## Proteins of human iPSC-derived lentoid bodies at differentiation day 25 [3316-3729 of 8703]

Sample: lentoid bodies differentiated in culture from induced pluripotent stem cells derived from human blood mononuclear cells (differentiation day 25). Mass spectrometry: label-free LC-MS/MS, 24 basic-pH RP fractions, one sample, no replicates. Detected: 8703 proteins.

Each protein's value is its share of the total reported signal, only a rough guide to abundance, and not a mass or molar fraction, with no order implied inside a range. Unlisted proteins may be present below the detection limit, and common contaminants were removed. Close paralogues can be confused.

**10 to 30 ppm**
AAMDC (Mth938 domain-containing protein); AATF (Protein AATF); ABHD14B (Putative protein-lysine deacylase ABHD14B); ABR (Active breakpoint cluster region-related protein); ACP3 (Prostatic acid phosphatase); ACSS3 (Acyl-CoA synthetase short-chain family member 3, mitochondrial); ADAM17 (Disintegrin and metalloproteinase domain-containing protein 17); ADAM9 (Disintegrin and metalloproteinase domain-containing protein 9); AGAP3 (Arf-GAP with GTPase, ANK repeat and PH domain-containing protein 3); AGO3 (Protein argonaute-3); AKAP8L (A-kinase anchor protein 8-like); AKT1S1 (Proline-rich AKT1 substrate 1); AMDHD2 (N-acetylglucosamine-6-phosphate deacetylase); ANAPC1 (Anaphase-promoting complex subunit 1); ANKHD1 (Ankyrin repeat and KH domain-containing protein 1); ANKLE2 (Ankyrin repeat and LEM domain-containing protein 2); ANKMY2 (Ankyrin repeat and MYND domain-containing protein 2); ANO10 (Anoctamin-10); AP3M2 (AP-3 complex subunit mu-2); APIP (Methylthioribulose-1-phosphate dehydratase).
APOO (MICOS complex subunit MIC26); APOOL (MICOS complex subunit MIC27); ARFIP2 (Arfaptin-2); ARHGAP18 (Rho GTPase-activating protein 18); ARHGEF18 (Rho guanine nucleotide exchange factor 18); ARIH2 (E3 ubiquitin-protein ligase ARIH2); ARL6IP4 (ADP-ribosylation factor-like protein 6-interacting protein 4); ARL8A (ADP-ribosylation factor-like protein 8A); AS3MT (Arsenite methyltransferase); ASAP1 (Arf-GAP with SH3 domain, ANK repeat and PH domain-containing protein 1); ASAP2 (Arf-GAP with SH3 domain, ANK repeat and PH domain-containing protein 2); ATE1 (Arginyl-tRNA--protein transferase 1); ATG4B (Cysteine protease ATG4B); ATP2C1 (Calcium-transporting ATPase type 2C member 1); ATP6V1G1 (V-type proton ATPase subunit G 1); ATP7A (Copper-transporting ATPase 1); AVEN (Cell death regulator Aven); B3GLCT (Beta-1,3-glucosyltransferase); BCAM (Basal cell adhesion molecule); BCCIP (BRCA2 and CDKN1A-interacting protein).
BCKDHB (2-oxoisovalerate dehydrogenase subunit beta, mitochondrial); BCL10 (B-cell lymphoma/leukemia 10); BCR (Breakpoint cluster region protein); BECN1 (Beclin-1); BET1L (BET1-like protein); BPGM (Bisphosphoglycerate mutase); BPTF (Nucleosome-remodeling factor subunit BPTF); BRD2 (Bromodomain-containing protein 2); BROX (BRO1 domain-containing protein BROX); C1orf198 (Uncharacterized protein C1orf198); CAMSAP1 (Calmodulin-regulated spectrin-associated protein 1); CCDC158 (Coiled-coil domain-containing protein 158); CCDC51 (Mitochondrial potassium channel); CCDC97 (Coiled-coil domain-containing protein 97); CCNK (Cyclin-K); CD2BP2 (CD2 antigen cytoplasmic tail-binding protein 2); CDC23 (Cell division cycle protein 23 homolog); CDC34 (Ubiquitin-conjugating enzyme E2 R1); CDC40 (Pre-mRNA-processing factor 17); CDKAL1 (Threonylcarbamoyladenosine tRNA methylthiotransferase).
CEP250 (Centrosome-associated protein CEP250); CER1 (Cerberus); CERCAM (Inactive glycosyltransferase 25 family member 3); CERS2 (Ceramide synthase 2); CERT1 (Ceramide transfer protein); CFAP20 (Cilia- and flagella-associated protein 20); CHCHD4 (Mitochondrial intermembrane space import and assembly protein 40); CHMP4A (Charged multivesicular body protein 4a); CLEC11A (C-type lectin domain family 11 member A); CLN5 (Bis(monoacylglycero)phosphate synthase CLN5); CLPB (Mitochondrial disaggregase); CMC2 (COX assembly mitochondrial protein 2 homolog); CNOT10 (CCR4-NOT transcription complex subunit 10); COIL (Coilin); COMMD2 (COMM domain-containing protein 2); COMMD8 (COMM domain-containing protein 8); CRAT (Carnitine O-acetyltransferase); CRBN (Protein cereblon); CREBBP (CREB-binding protein); CSNK1A1 (Casein kinase I isoform alpha).
CTDP1 (RNA polymerase II subunit A C-terminal domain phosphatase); CTH (Cystathionine gamma-lyase); CTR9 (RNA polymerase-associated protein CTR9 homolog); CWF19L1 (CWF19-like protein 1); CYBC1 (Cytochrome b-245 chaperone 1); CYRIA (CYFIP-related Rac1 interactor A); DAB2IP (Disabled homolog 2-interacting protein); DAG1 (Dystroglycan 1); DCP1A (mRNA-decapping enzyme 1A); DCP1B (mRNA-decapping enzyme 1B); DCUN1D1 (DCN1-like protein 1); DCXR (L-xylulose reductase); DDX10 (Probable ATP-dependent RNA helicase DDX10); DGKA (Diacylglycerol kinase alpha); DIP2A (Disco-interacting protein 2 homolog A); DIPK2A (Divergent protein kinase domain 2A); DNASE2 (Deoxyribonuclease-2-alpha); DNM1 (Dynamin-1); DPY19L1 (Protein C-mannosyl-transferase DPY19L1); DRAP1 (Dr1-associated corepressor).
DUSP23 (Dual specificity protein phosphatase 23); DVL3 (Segment polarity protein dishevelled homolog DVL-3); DYNC2H1 (Cytoplasmic dynein 2 heavy chain 1); ECT2L (Epithelial cell-transforming sequence 2 oncogene-like); EIF4E2 (Eukaryotic translation initiation factor 4E type 2); ELP4 (Elongator complex protein 4); ENTPD1 (Ectonucleoside triphosphate diphosphohydrolase 1); EPHB3 (Ephrin type-B receptor 3); ERAP2 (Endoplasmic reticulum aminopeptidase 2); ERBIN (Erbin); ERGIC2 (Endoplasmic reticulum-Golgi intermediate compartment protein 2); ERGIC3 (Endoplasmic reticulum-Golgi intermediate compartment protein 3); EXOSC3 (Exosome complex component RRP40); EXOSC4 (Exosome complex component RRP41); EXOSC6 (Exosome complex component MTR3); FAM136A (Protein FAM136A); FAM50A (Protein FAM50A); FAM91A1 (Protein FAM91A1); FBXO2 (F-box only protein 2); FBXO22 (F-box only protein 22).
FCGRT (IgG receptor FcRn large subunit p51); FHIP2A (FHF complex subunit HOOK interacting protein 2A); FNTB (Protein farnesyltransferase subunit beta); FPGT (Fucose-1-phosphate guanylyltransferase); FRAS1 (Extracellular matrix organizing protein FRAS1); FRZB (Secreted frizzled-related protein 3); FUCA1 (Tissue alpha-L-fucosidase); GALM (Galactose mutarotase); GALNS (N-acetylgalactosamine-6-sulfatase); GALNT7 (N-acetylgalactosaminyltransferase 7); GCLC (Glutamate--cysteine ligase catalytic subunit); GEMIN2 (Gem-associated protein 2); GID8 (Glucose-induced degradation protein 8 homolog); GNA14 (Guanine nucleotide-binding protein subunit alpha-14); GOLPH3 (Golgi phosphoprotein 3); GOSR1 (Golgi SNAP receptor complex member 1); GOSR2 (Golgi SNAP receptor complex member 2); GPAA1 (GPI-anchor transamidase component GPAA1); GPKOW (G-patch domain and KOW motifs-containing protein); GREM1 (Gremlin-1).
GTF2B (Transcription initiation factor IIB); H1-0 (Histone H1.0); HCLS1 (Hematopoietic lineage cell-specific protein); HDHD3 (Haloacid dehalogenase-like hydrolase domain-containing protein 3); HEATR3 (HEAT repeat-containing protein 3); HEATR5A (HEAT repeat-containing protein 5A); HECTD3 (E3 ubiquitin-protein ligase HECTD3); HEPH (Hephaestin); HIF1AN (Hypoxia-inducible factor 1-alpha inhibitor); HMGA1 (High mobility group protein HMG-I/HMG-Y); HPF1 (Histone PARylation factor 1); HS2ST1 (Heparan sulfate 2-O-sulfotransferase 1); HSDL2 (Hydroxysteroid dehydrogenase-like protein 2); IFT140 (Intraflagellar transport protein 140 homolog); IGDCC3 (Immunoglobulin superfamily DCC subclass member 3); IGFBP5 (Insulin-like growth factor-binding protein 5); IL4I1 (L-amino-acid oxidase); ILKAP (Integrin-linked kinase-associated serine/threonine phosphatase 2C); INTS10 (Integrator complex subunit 10); INTS5 (Integrator complex subunit 5).
INTS6 (Integrator complex subunit 6); INTS9 (Integrator complex subunit 9); IQSEC1 (IQ motif and SEC7 domain-containing protein 1); IRF3 (Interferon regulatory factor 3); ISOC2 (Isochorismatase domain-containing protein 2); IVNS1ABP (Influenza virus NS1A-binding protein); KAT7 (Histone acetyltransferase KAT7); KIAA1217 (Sickle tail protein homolog); KIAA1671 (Uncharacterized protein KIAA1671); KIF5C (Kinesin heavy chain isoform 5C); KIN (DNA/RNA-binding protein KIN17); KLC2 (Kinesin light chain 2); KNOP1 (Lysine-rich nucleolar protein 1); KRR1 (KRR1 small subunit processome component homolog); LACTB (Serine beta-lactamase-like protein LACTB, mitochondrial); LAMTOR2 (Ragulator complex protein LAMTOR2); LARP4B (La-related protein 4B); LARP7 (La-related protein 7); LARS2 (Leucine--tRNA ligase, mitochondrial); LGALSL (Galectin-related protein).
LIMD1 (LIM domain-containing protein 1); LMF2 (Lipase maturation factor 2); LOXL3 (Lysyl oxidase homolog 3); LPCAT1 (Lysophosphatidylcholine acyltransferase 1); LRCH3 (DISP complex protein LRCH3); LRRC8A (Volume-regulated anion channel subunit LRRC8A); LRSAM1 (E3 ubiquitin-protein ligase LRSAM1); LSG1 (Large subunit GTPase 1 homolog); LSM14B (Protein LSM14 homolog B); LSM5 (U6 snRNA-associated Sm-like protein LSm5); LTBP3 (Latent-transforming growth factor beta-binding protein 3); LYPLAL1 (Lysophospholipase-like protein 1); MACROD1 (ADP-ribose glycohydrolase MACROD1); MAP2K6 (Dual specificity mitogen-activated protein kinase kinase 6); MARCHF5 (E3 ubiquitin-protein ligase MARCHF5); MCM3AP (Germinal-center associated nuclear protein); MCU (Calcium uniporter protein, mitochondrial); MED12 (Mediator of RNA polymerase II transcription subunit 12); MED27 (Mediator of RNA polymerase II transcription subunit 27); MEPCE (7SK snRNA methylphosphate capping enzyme).
MEX3A (RNA-binding protein MEX3A); MFAP1 (Microfibrillar-associated protein 1); MICAL2 ([F-actin]-monooxygenase MICAL2); MIOS (GATOR2 complex protein MIOS); MLH1 (DNA mismatch repair protein Mlh1); MMAB (Corrinoid adenosyltransferase MMAB); MMP23B (Matrix metalloproteinase-23); MOB2 (MOB kinase activator 2); MPDZ (Multiple PDZ domain protein); MRPL10 (Large ribosomal subunit protein uL10m); MRPL15 (Large ribosomal subunit protein uL15m); MRPL19 (Large ribosomal subunit protein bL19m); MRPL44 (Large ribosomal subunit protein mL44); MRPS10 (Small ribosomal subunit protein uS10m); MRPS18B (Small ribosomal subunit protein mS40); MRPS24 (Small ribosomal subunit protein uS3m); MRPS5 (Small ribosomal subunit protein uS5m); MRTFB (Myocardin-related transcription factor B); MSMO1 (Methylsterol monooxygenase 1); MSTO1 (Protein misato homolog 1).
MXRA8 (Matrix remodeling-associated protein 8); MYCBP2 (E3 ubiquitin-protein ligase MYCBP2); MYEF2 (Myelin expression factor 2); MZT2B/MZT2A (Mitotic-spindle organizing protein 2B); NAB2 (NGFI-A-binding protein 2); NCAM1 (Neural cell adhesion molecule 1); NCS1 (Neuronal calcium sensor 1); NDUFA12 (NADH dehydrogenase [ubiquinone] 1 alpha subcomplex subunit 12); NDUFA2 (NADH dehydrogenase [ubiquinone] 1 alpha subcomplex subunit 2); NEFM (Neurofilament medium polypeptide); NEK6 (Serine/threonine-protein kinase Nek6); NELFCD (Negative elongation factor C/D); NENF (Neudesin); NEO1 (Neogenin); NFU1 (NFU1 iron-sulfur cluster scaffold homolog, mitochondrial); NIP7 (60S ribosome subunit biogenesis protein NIP7 homolog); NKRF (NF-kappa-B-repressing factor); NOC3L (Nucleolar complex protein 3 homolog); NOL3 (Nucleolar protein 3); NOP16 (Nucleolar protein 16).
NOSIP (Nitric oxide synthase-interacting protein); NOTCH1 (Neurogenic locus notch homolog protein 1); NPC1 (NPC intracellular cholesterol transporter 1); NUB1 (NEDD8 ultimate buster 1); NUDCD3 (NudC domain-containing protein 3); NUDT3 (Diphosphoinositol polyphosphate phosphohydrolase 1); NUDT9 (ADP-ribose pyrophosphatase, mitochondrial); NUP37 (Nucleoporin Nup37); NUP58 (Nucleoporin p58/p45); NYNRIN (Protein NYNRIN); OCRL (Inositol polyphosphate 5-phosphatase OCRL); OGFOD3 (2-oxoglutarate and iron-dependent oxygenase domain-containing protein 3); OPTN (Optineurin); OSGEP (tRNA N6-adenosine threonylcarbamoyltransferase); OTULIN (Ubiquitin thioesterase otulin); PACSIN3 (Protein kinase C and casein kinase substrate in neurons protein 3); PAK4 (Serine/threonine-protein kinase PAK 4); PBX2 (Pre-B-cell leukemia transcription factor 2); PCDH10 (Protocadherin-10); PCDHB2 (Protocadherin beta-2).
PCM1 (Pericentriolar material 1 protein); PCNP (PEST proteolytic signal-containing nuclear protein); PCYT2 (Ethanolamine-phosphate cytidylyltransferase); PDE12 (2',5'-phosphodiesterase 12); PDPK1 (3-phosphoinositide-dependent protein kinase 1); PEX11B (Peroxisomal membrane protein 11B); PEX13 (Peroxisomal membrane protein PEX13); PEX14 (Peroxisomal membrane protein PEX14); PEX5 (Peroxisomal targeting signal 1 receptor); PHF23 (PHD finger protein 23); PHF3 (PHD finger protein 3); PHKG2 (Phosphorylase b kinase gamma catalytic chain, liver/testis isoform); PI4K2A (Phosphatidylinositol 4-kinase type 2-alpha); PITPNM1 (Membrane-associated phosphatidylinositol transfer protein 1); PKN1 (Serine/threonine-protein kinase N1); POLD2 (DNA polymerase delta subunit 2); POLR1D (nxp:NX_Q9Y2S0-1#POLR1D#DNA-directed RNA polymerases I and III subunit RPAC2 isoform Iso 1); PPP1R2 (Protein phosphatase inhibitor 2); PPP3R1 (Calcineurin subunit B type 1); PQBP1 (Polyglutamine-binding protein 1).
PREPL (Prolyl endopeptidase-like); PRRX1 (Paired mesoderm homeobox protein 1); PRUNE1 (Exopolyphosphatase PRUNE1); PSMG3 (Proteasome assembly chaperone 3); QTRT2 (Queuine tRNA-ribosyltransferase accessory subunit 2); RAB27A (Ras-related protein Rab-27A); RAB2B (Ras-related protein Rab-2B); RANBP6 (Ran-binding protein 6); RANBP9 (Ran-binding protein 9); RAPGEF2 (Rap guanine nucleotide exchange factor 2); RAPH1 (Ras-associated and pleckstrin homology domains-containing protein 1); RBBP5 (Retinoblastoma-binding protein 5); RBM15B (Putative RNA-binding protein 15B); RBM22 (Pre-mRNA-splicing factor RBM22); RETREG3 (Reticulophagy regulator 3); RGL2 (Ral guanine nucleotide dissociation stimulator-like 2); RHOT1 (Mitochondrial Rho GTPase 1); RNF114 (E3 ubiquitin-protein ligase RNF114); RNF7 (RING-box protein 2); RPE/RPEL1 (Ribulose-phosphate 3-epimerase).
RPIA (Ribose-5-phosphate isomerase); RPRD1A (Regulation of nuclear pre-mRNA domain-containing protein 1A); RPS6KB1 (Ribosomal protein S6 kinase beta-1); RRAGC (Ras-related GTP-binding protein C); RRP1 (Ribosomal RNA processing protein 1 homolog A); RRS1 (Ribosome biogenesis regulatory protein homolog); RTL8C/RTL8B (Retrotransposon Gag-like protein 8C); RTN2 (Reticulon-2); RUSF1 (RUS family member 1); SCO1 (Protein SCO1 homolog, mitochondrial); SCRN2 (Secernin-2); SDAD1 (Protein SDA1 homolog); SDF2 (Stromal cell-derived factor 2); SDF2L1 (Stromal cell-derived factor 2-like protein 1); SDK2 (Protein sidekick-2); SEC61B (Protein transport protein Sec61 subunit beta); SEMA4B (Semaphorin-4B); SENP3 (Sentrin-specific protease 3); SETD3 (Actin-histidine N-methyltransferase); SETDB1 (Histone-lysine N-methyltransferase SETDB1).
SGSH (N-sulphoglucosamine sulphohydrolase); SHANK3 (SH3 and multiple ankyrin repeat domains protein 3); SLAIN2 (SLAIN motif-containing protein 2); SLC25A4 (ADP/ATP translocase 1); SLC35B2 (Adenosine 3'-phospho 5'-phosphosulfate transporter 1); SLC39A10 (Zinc transporter ZIP10); SLMAP (Sarcolemmal membrane-associated protein); SMARCAD1 (SWI/SNF-related matrix-associated actin-dependent regulator of chromatin subfamily A containing DEAD/H box 1); SMG6 (Telomerase-binding protein EST1A); SNRPB2 (U2 small nuclear ribonucleoprotein B''); SNX12 (Sorting nexin-12); SORL1 (Sortilin-related receptor); SPAG7 (Sperm-associated antigen 7); SPCS2 (Signal peptidase complex subunit 2); SPEN (Msx2-interacting protein); SPINDOC (Spindlin interactor and repressor of chromatin-binding protein); SPTLC1 (Serine palmitoyltransferase 1); SQLE (Squalene monooxygenase); SQOR (Sulfide:quinone oxidoreductase, mitochondrial); SQSTM1 (Sequestosome-1).
SRP19 (Signal recognition particle 19 kDa protein); SRR (Serine racemase); SSR3 (Translocon-associated protein subunit gamma); STAB1 (Stabilin-1); STIM1 (Stromal interaction molecule 1); STK11IP (Serine/threonine-protein kinase 11-interacting protein); STK38 (Serine/threonine-protein kinase 38); STXBP1 (Syntaxin-binding protein 1); SYNM (Synemin); TAB1 (TGF-beta-activated kinase 1 and MAP3K7-binding protein 1); TAOK1 (Serine/threonine-protein kinase TAO1); TAOK2 (Serine/threonine-protein kinase TAO2); TARS2 (Threonine--tRNA ligase, mitochondrial); TBC1D23 (TBC1 domain family member 23); TBC1D2B (TBC1 domain family member 2B); TBCK (TBC domain-containing protein kinase-like protein); TBK1 (Serine/threonine-protein kinase TBK1); TCEAL3/TCEAL6 (Transcription elongation factor A protein-like 3); TCF12 (Transcription factor 12); TCF20 (Transcription factor 20).
TCF25 (Ribosome quality control complex subunit TCF25); TCP11L1 (T-complex protein 11-like protein 1); TFIP11 (Tuftelin-interacting protein 11); TGFB2 (Transforming growth factor beta-2 proprotein); THOC5 (THO complex subunit 5); THUMPD3 (tRNA (guanine(6)-N(2))-methyltransferase THUMP3); TIMM50 (Mitochondrial import inner membrane translocase subunit TIM50); TMEM167A (Protein kish-A); TMEM201 (Transmembrane protein 201); TMEM205 (Transmembrane protein 205); TMX2 (Thioredoxin-related transmembrane protein 2); TOP2A (DNA topoisomerase 2-alpha); TOR3A (Torsin-3A); TPRKB (EKC/KEOPS complex subunit TPRKB); TRAF6 (TNF receptor-associated factor 6); TRIM47 (E3 ubiquitin-protein ligase TRIM47); TRMT1L (tRNA (guanine(27)-N(2))-dimethyltransferase); TSC1 (Hamartin); TSPAN15 (Tetraspanin-15); TSR1 (Pre-rRNA-processing protein TSR1 homolog).
TTYH3 (Protein tweety homolog 3); TUBA1C (Tubulin alpha-1C chain); TUBB4A (Tubulin beta-4A chain); TXNDC9 (Thioredoxin domain-containing protein 9); UBAP2 (Ubiquitin-associated protein 2); UBL4A (Ubiquitin-like protein 4A); UFC1 (Ubiquitin-fold modifier-conjugating enzyme 1); UNC119B (Protein unc-119 homolog B); UNC5B (Netrin receptor UNC5B); UNK (RING finger protein unkempt homolog); URB1 (Nucleolar pre-ribosomal-associated protein 1); USP19 (Ubiquitin carboxyl-terminal hydrolase 19); USP34 (Ubiquitin carboxyl-terminal hydrolase 34); UTP3 (Something about silencing protein 10); VWA1 (von Willebrand factor A domain-containing protein 1); VWA5A (von Willebrand factor A domain-containing protein 5A); WDHD1 (WD repeat and HMG-box DNA-binding protein 1); WDR33 (pre-mRNA 3' end processing protein WDR33); WDR37 (WD repeat-containing protein 37); WDR44 (WD repeat-containing protein 44).
WDR46 (WD repeat-containing protein 46); WDR59 (GATOR2 complex protein WDR59); WIPI2 (WD repeat domain phosphoinositide-interacting protein 2); WNT5A (Protein Wnt-5a); WTAP (Pre-mRNA-splicing regulator WTAP); XRN1 (5'-3' exoribonuclease 1); YARS2 (Tyrosine--tRNA ligase, mitochondrial); YTHDC1 (YTH domain-containing protein 1); ZCCHC8 (Zinc finger CCHC domain-containing protein 8); ZEB2 (Zinc finger E-box-binding homeobox 2); ZNF185 (Zinc finger protein 185); ZNF346 (Zinc finger protein 346); ZNF579 (Zinc finger protein 579); ZNF787 (Zinc finger protein 787).